**Protein content of wild-type Arabidopsis thaliana Col-0 rosettes at dawn (ZT0) [1-134 of 3767]**

Whole rosettes of wild-type Columbia-0 Arabidopsis were harvested at ZT0, the moment the lights come on after the night. The proteins were digested and measured by label-free data-independent mass spectrometry (BoxCarDIA). The sample is the wild-type reference for a study of the circadian clock activators REVEILLE 4, 6 and 8.

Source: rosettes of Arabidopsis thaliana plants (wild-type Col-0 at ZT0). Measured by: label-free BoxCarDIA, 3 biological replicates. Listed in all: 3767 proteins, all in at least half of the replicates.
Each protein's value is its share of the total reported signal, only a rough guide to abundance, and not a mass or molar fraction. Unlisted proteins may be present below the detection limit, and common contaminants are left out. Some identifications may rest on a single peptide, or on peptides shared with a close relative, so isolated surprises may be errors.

{"Gene name": "rbcL", "Protein": "Ribulose bisphosphate carboxylase large chain", "Abundance (%)": 14}
{"Gene name": "RBCS-3B/RBCS-2B", "Protein": "Ribulose bisphosphate carboxylase small subunit 3B, chloroplastic", "Abundance (%)": 6.3}
{"Gene name": "LHCB1.3", "Protein": "Chlorophyll a-b binding protein 1, chloroplastic", "Abundance (%)": 1.8}
{"Gene name": "PSBO2", "Protein": "Oxygen-evolving enhancer protein 1-2, chloroplastic", "Abundance (%)": 1.6}
{"Gene name": "RBCS-1A", "Protein": "Ribulose bisphosphate carboxylase small subunit 1A, chloroplastic", "Abundance (%)": 1.4}
{"Gene name": "atpA", "Protein": "ATP synthase subunit alpha, chloroplastic", "Abundance (%)": 1.3}
{"Gene name": "atpB", "Protein": "ATP synthase subunit beta, chloroplastic", "Abundance (%)": 1.3}
{"Gene name": "AT1G15820.1", "Protein": "light harvesting complex photosystem II subunit 6", "Abundance (%)": 1}
{"Gene name": "RCA", "Protein": "Ribulose bisphosphate carboxylase/oxygenase activase, chloroplastic", "Abundance (%)": 1}
{"Gene name": "BCA1", "Protein": "Beta carbonic anhydrase 1, chloroplastic", "Abundance (%)": 0.93}
{"Gene name": "GAPA2", "Protein": "Glyceraldehyde-3-phosphate dehydrogenase GAPA2, chloroplastic", "Abundance (%)": 0.87}
{"Gene name": "psbC", "Protein": "Photosystem II CP43 reaction center protein", "Abundance (%)": 0.84}
{"Gene name": "LHCB5", "Protein": "Chlorophyll a-b binding protein CP26, chloroplastic", "Abundance (%)": 0.78}
{"Gene name": "psbD", "Protein": "Photosystem II D2 protein", "Abundance (%)": 0.78}
{"Gene name": "psaB", "Protein": "Photosystem I P700 chlorophyll a apoprotein A2", "Abundance (%)": 0.73}
{"Gene name": "GAPCP1", "Protein": "Glyceraldehyde-3-phosphate dehydrogenase GAPCP1, chloroplastic", "Abundance (%)": 0.72}
{"Gene name": "GLN2", "Protein": "Glutamine synthetase, chloroplastic/mitochondrial", "Abundance (%)": 0.61}
{"Gene name": "PSAF", "Protein": "Photosystem I reaction center subunit III, chloroplastic", "Abundance (%)": 0.61}
{"Gene name": "psbE", "Protein": "Cytochrome b559 subunit alpha", "Abundance (%)": 0.56}
{"Gene name": "PSBP1", "Protein": "Oxygen-evolving enhancer protein 2-1, chloroplastic", "Abundance (%)": 0.53}
{"Gene name": "At5g08670/At5g08690", "Protein": "ATP synthase subunit beta-1, mitochondrial", "Abundance (%)": 0.53}
{"Gene name": "FAB2", "Protein": "Stearoyl-[acyl-carrier-protein] 9-desaturase 7, chloroplastic", "Abundance (%)": 0.53}
{"Gene name": "AT1G07920", "Protein": "GTP binding Elongation factor Tu family protein", "Abundance (%)": 0.52}
{"Gene name": "PGK1", "Protein": "Phosphoglycerate kinase 1, chloroplastic", "Abundance (%)": 0.52}
{"Gene name": "LHCA4", "Protein": "Chlorophyll a-b binding protein 4, chloroplastic", "Abundance (%)": 0.5}
{"Gene name": "PSAL", "Protein": "Photosystem I reaction center subunit XI, chloroplastic", "Abundance (%)": 0.48}
{"Gene name": "psaA", "Protein": "Photosystem I P700 chlorophyll a apoprotein A1", "Abundance (%)": 0.47}
{"Gene name": "psbA", "Protein": "Photosystem II protein D1", "Abundance (%)": 0.46}
{"Gene name": "GLO1", "Protein": "Glycolate oxidase 1", "Abundance (%)": 0.45}
{"Gene name": "At1g56190", "Protein": "Phosphoglycerate kinase 2, chloroplastic", "Abundance (%)": 0.44}
{"Gene name": "PSAD2", "Protein": "Photosystem I reaction center subunit II-2, chloroplastic", "Abundance (%)": 0.44}
{"Gene name": "RBCS-1B", "Protein": "Ribulose bisphosphate carboxylase small subunit 1B, chloroplastic", "Abundance (%)": 0.43}
{"Gene name": "RPL12A/RPL12C", "Protein": "Large ribosomal subunit protein bL12cz", "Abundance (%)": 0.42}
{"Gene name": "LHCB4.1", "Protein": "Chlorophyll a-b binding protein CP29.1, chloroplastic", "Abundance (%)": 0.41}
{"Gene name": "petA", "Protein": "Cytochrome f", "Abundance (%)": 0.38}
{"Gene name": "LHCA3", "Protein": "Photosystem I chlorophyll a/b-binding protein 3-1, chloroplastic", "Abundance (%)": 0.37}
{"Gene name": "MS1", "Protein": "5-methyltetrahydropteroyltriglutamate--homocysteine methyltransferase 1", "Abundance (%)": 0.36}
{"Gene name": "TKL-1", "Protein": "Transketolase-1, chloroplastic", "Abundance (%)": 0.36}
{"Gene name": "GAPC2", "Protein": "Glyceraldehyde-3-phosphate dehydrogenase GAPC2, cytosolic", "Abundance (%)": 0.35}
{"Gene name": "GAPA1", "Protein": "Glyceraldehyde-3-phosphate dehydrogenase GAPA1, chloroplastic", "Abundance (%)": 0.35}
{"Gene name": "psbB", "Protein": "Photosystem II CP47 reaction center protein", "Abundance (%)": 0.34}
{"Gene name": "PSBS", "Protein": "Photosystem II 22 kDa protein, chloroplastic", "Abundance (%)": 0.34}
{"Gene name": "FBA1", "Protein": "Fructose-bisphosphate aldolase 1, chloroplastic", "Abundance (%)": 0.34}
{"Gene name": "At1g07660", "Protein": "Histone H4", "Abundance (%)": 0.34}
{"Gene name": "LHCB4.2", "Protein": "Chlorophyll a-b binding protein CP29.2, chloroplastic", "Abundance (%)": 0.31}
{"Gene name": "FBA2", "Protein": "Fructose-bisphosphate aldolase 2, chloroplastic", "Abundance (%)": 0.3}
{"Gene name": "HSP70-6", "Protein": "Heat shock 70 kDa protein 6, chloroplastic", "Abundance (%)": 0.28}
{"Gene name": "GAPB", "Protein": "Glyceraldehyde-3-phosphate dehydrogenase GAPB, chloroplastic", "Abundance (%)": 0.27}
{"Gene name": "LHCB2.2", "Protein": "Chlorophyll a-b binding protein 2.2, chloroplastic", "Abundance (%)": 0.26}
{"Gene name": "TUFA", "Protein": "Elongation factor Tu, chloroplastic", "Abundance (%)": 0.26}
{"Gene name": "PSBQ1", "Protein": "Oxygen-evolving enhancer protein 3-1, chloroplastic", "Abundance (%)": 0.25}
{"Gene name": "TGG1", "Protein": "Myrosinase 1", "Abundance (%)": 0.24}
{"Gene name": "ATPD", "Protein": "ATP synthase subunit delta, chloroplastic", "Abundance (%)": 0.24}
{"Gene name": "PSAK", "Protein": "Photosystem I reaction center subunit psaK, chloroplastic", "Abundance (%)": 0.23}
{"Gene name": "CPN60B1", "Protein": "Chaperonin 60 subunit beta 1, chloroplastic", "Abundance (%)": 0.23}
{"Gene name": "GLO2", "Protein": "Glycolate oxidase 2", "Abundance (%)": 0.22}
{"Gene name": "PSAG", "Protein": "Photosystem I reaction center subunit V, chloroplastic", "Abundance (%)": 0.22}
{"Gene name": "LOS1", "Protein": "Elongation factor 2", "Abundance (%)": 0.22}
{"Gene name": "CYP20-3", "Protein": "Peptidyl-prolyl cis-trans isomerase CYP20-3, chloroplastic", "Abundance (%)": 0.22}
{"Gene name": "petB", "Protein": "Cytochrome b6", "Abundance (%)": 0.22}
{"Gene name": "GGAT1", "Protein": "Glutamate--glyoxylate aminotransferase 1", "Abundance (%)": 0.22}
{"Gene name": "ATPC1", "Protein": "ATP synthase gamma chain 1, chloroplastic", "Abundance (%)": 0.22}
{"Gene name": "AAC1", "Protein": "ADP,ATP carrier protein 1, mitochondrial", "Abundance (%)": 0.21}
{"Gene name": "CSP41B", "Protein": "Chloroplast stem-loop binding protein of 41 kDa b, chloroplastic", "Abundance (%)": 0.21}
{"Gene name": "ESM1", "Protein": "GDSL esterase/lipase ESM1", "Abundance (%)": 0.21}
{"Gene name": "TGG2", "Protein": "Myrosinase 2", "Abundance (%)": 0.2}
{"Gene name": "At1g32060", "Protein": "Phosphoribulokinase, chloroplastic", "Abundance (%)": 0.2}
{"Gene name": "atpE", "Protein": "ATP synthase epsilon chain, chloroplastic", "Abundance (%)": 0.2}
{"Gene name": "CAT3", "Protein": "Catalase-3", "Abundance (%)": 0.2}
{"Gene name": "DEGP13", "Protein": "Putative protease Do-like 13", "Abundance (%)": 0.19}
{"Gene name": "At5g06290", "Protein": "2-Cys peroxiredoxin BAS1-like, chloroplastic", "Abundance (%)": 0.18}
{"Gene name": "AGT1", "Protein": "Serine--glyoxylate aminotransferase", "Abundance (%)": 0.18}
{"Gene name": "At3g55800", "Protein": "Sedoheptulose-1,7-bisphosphatase, chloroplastic", "Abundance (%)": 0.18}
{"Gene name": "EIF4A1", "Protein": "Eukaryotic initiation factor 4A-1", "Abundance (%)": 0.18}
{"Gene name": "CPN20", "Protein": "20 kDa chaperonin, chloroplastic", "Abundance (%)": 0.17}
{"Gene name": "HSP70-1", "Protein": "Heat shock 70 kDa protein 1", "Abundance (%)": 0.17}
{"Gene name": "NDK1", "Protein": "Nucleoside diphosphate kinase 1", "Abundance (%)": 0.17}
{"Gene name": "petD", "Protein": "Cytochrome b6-f complex subunit 4", "Abundance (%)": 0.17}
{"Gene name": "PSBQ2", "Protein": "Oxygen-evolving enhancer protein 3-2, chloroplastic", "Abundance (%)": 0.17}
{"Gene name": "RPS13A", "Protein": "Small ribosomal subunit protein uS15z", "Abundance (%)": 0.17}
{"Gene name": "LFNR1", "Protein": "Ferredoxin--NADP reductase, leaf isozyme 1, chloroplastic", "Abundance (%)": 0.17}
{"Gene name": "RPS3A", "Protein": "Small ribosomal subunit protein uS3z", "Abundance (%)": 0.16}
{"Gene name": "RPL11", "Protein": "Large ribosomal subunit protein uL11c", "Abundance (%)": 0.16}
{"Gene name": "GSTF9", "Protein": "Glutathione S-transferase F9", "Abundance (%)": 0.16}
{"Gene name": "MDH1", "Protein": "Malate dehydrogenase 1, cytoplasmic", "Abundance (%)": 0.16}
{"Gene name": "LHCA2", "Protein": "Photosystem I chlorophyll a/b-binding protein 2, chloroplastic", "Abundance (%)": 0.16}
{"Gene name": "SAHH1", "Protein": "Adenosylhomocysteinase 1", "Abundance (%)": 0.16}
{"Gene name": "psaC", "Protein": "Photosystem I iron-sulfur center", "Abundance (%)": 0.15}
{"Gene name": "RPS9B", "Protein": "Small ribosomal subunit protein uS4z", "Abundance (%)": 0.15}
{"Gene name": "RPS18A", "Protein": "Small ribosomal subunit protein uS13z/uS13y/uS13x", "Abundance (%)": 0.15}
{"Gene name": "TIM", "Protein": "Triosephosphate isomerase, chloroplastic", "Abundance (%)": 0.15}
{"Gene name": "PSAN", "Protein": "Photosystem I reaction center subunit N, chloroplastic", "Abundance (%)": 0.15}
{"Gene name": "RPL5", "Protein": "Large ribosomal subunit protein uL5c", "Abundance (%)": 0.15}
{"Gene name": "AT1G04820", "Protein": "tubulin alpha-4 chain", "Abundance (%)": 0.15}
{"Gene name": "ENO2", "Protein": "Bifunctional enolase 2/transcriptional activator", "Abundance (%)": 0.15}
{"Gene name": "BCA2", "Protein": "Beta carbonic anhydrase 2, chloroplastic", "Abundance (%)": 0.15}
{"Gene name": "SUN1", "Protein": "SUN domain-containing protein 1", "Abundance (%)": 0.14}
{"Gene name": "GSTF2", "Protein": "Glutathione S-transferase F2", "Abundance (%)": 0.14}
{"Gene name": "CPN60A1", "Protein": "Chaperonin 60 subunit alpha 1, chloroplastic", "Abundance (%)": 0.14}
{"Gene name": "At1g54780", "Protein": "UPF0603 protein At1g54780, chloroplastic", "Abundance (%)": 0.14}
{"Gene name": "RPS16B", "Protein": "Small ribosomal subunit protein uS9y", "Abundance (%)": 0.14}
{"Gene name": "GDCST", "Protein": "Aminomethyltransferase, mitochondrial", "Abundance (%)": 0.14}
{"Gene name": "rps4", "Protein": "Small ribosomal subunit protein uS4c", "Abundance (%)": 0.14}
{"Gene name": "TUBB7", "Protein": "Tubulin beta-7 chain", "Abundance (%)": 0.14}
{"Gene name": "AT1G64050", "Protein": "Uncharacterized protein", "Abundance (%)": 0.13}
{"Gene name": "RPS4D", "Protein": "Small ribosomal subunit protein eS4x", "Abundance (%)": 0.13}
{"Gene name": "GRF4", "Protein": "14-3-3-like protein GF14 phi", "Abundance (%)": 0.13}
{"Gene name": "GLDP1", "Protein": "Glycine dehydrogenase (decarboxylating) 1, mitochondrial", "Abundance (%)": 0.13}
{"Gene name": "RPL5A", "Protein": "Large ribosomal subunit protein uL18z", "Abundance (%)": 0.13}
{"Gene name": "RPL35B", "Protein": "Large ribosomal subunit protein uL29y", "Abundance (%)": 0.13}
{"Gene name": "LTP5", "Protein": "Non-specific lipid-transfer protein 5", "Abundance (%)": 0.12}
{"Gene name": "atpF", "Protein": "ATP synthase subunit b, chloroplastic", "Abundance (%)": 0.12}
{"Gene name": "ACT11", "Protein": "Actin-11", "Abundance (%)": 0.12}
{"Gene name": "RPSaA", "Protein": "Small ribosomal subunit protein uS2z", "Abundance (%)": 0.12}
{"Gene name": "TIP2-1", "Protein": "Aquaporin TIP2-1", "Abundance (%)": 0.12}
{"Gene name": "NDPK3", "Protein": "Nucleoside diphosphate kinase III, chloroplastic/mitochondrial", "Abundance (%)": 0.12}
{"Gene name": "LOX2", "Protein": "Lipoxygenase 2, chloroplastic", "Abundance (%)": 0.12}
{"Gene name": "RPL9B", "Protein": "Large ribosomal subunit protein uL6z/uL6y", "Abundance (%)": 0.12}
{"Gene name": "HEMA2", "Protein": "Glutamyl-tRNA reductase 2, chloroplastic", "Abundance (%)": 0.11}
{"Gene name": "RPL9", "Protein": "Large ribosomal subunit protein bL9c", "Abundance (%)": 0.11}
{"Gene name": "RPS25B", "Protein": "Small ribosomal subunit protein eS25y", "Abundance (%)": 0.11}
{"Gene name": "FBA8", "Protein": "Fructose-bisphosphate aldolase 8, cytosolic", "Abundance (%)": 0.11}
{"Gene name": "APX1", "Protein": "L-ascorbate peroxidase 1, cytosolic", "Abundance (%)": 0.11}
{"Gene name": "RPL23A", "Protein": "Large ribosomal subunit protein uL14x/uL14z/uL14y", "Abundance (%)": 0.11}
{"Gene name": "CTIMC", "Protein": "Triosephosphate isomerase, cytosolic", "Abundance (%)": 0.11}
{"Gene name": "AT2G34430.1", "Protein": "light-harvesting chlorophyll-protein complex II subunit B1", "Abundance (%)": 0.11}
{"Gene name": "AT2G10940", "Protein": "Bifunctional inhibitor/lipid-transfer protein/seed storage 2S albumin superfamily protein", "Abundance (%)": 0.11}
{"Gene name": "PIP2-1", "Protein": "Aquaporin PIP2-1", "Abundance (%)": 0.11}
{"Gene name": "PRXIIE", "Protein": "Peroxiredoxin-2E, chloroplastic", "Abundance (%)": 0.11}
{"Gene name": "RPS19A", "Protein": "Small ribosomal subunit protein eS19z", "Abundance (%)": 0.1}
{"Gene name": "RPL4", "Protein": "Large ribosomal subunit protein uL4c", "Abundance (%)": 0.1}
{"Gene name": "CLPC2", "Protein": "Chaperone protein ClpC2, chloroplastic", "Abundance (%)": 0.1}
{"Gene name": "PAP6", "Protein": "Plastid-lipid-associated protein 6, chloroplastic", "Abundance (%)": 0.1}
{"Gene name": "LFNR2", "Protein": "Ferredoxin--NADP reductase, leaf isozyme 2, chloroplastic", "Abundance (%)": 0.1}

Rubisco large and small subunits lead the list, followed by light-harvesting complex proteins, the oxygen-evolving complex and chloroplast ATP synthase, as expected for green leaf tissue. Rubisco activase and Calvin–Benson cycle enzymes such as plastid glyceraldehyde-3-phosphate dehydrogenases, phosphoglycerate kinase and aldolases are also among the most abundant proteins.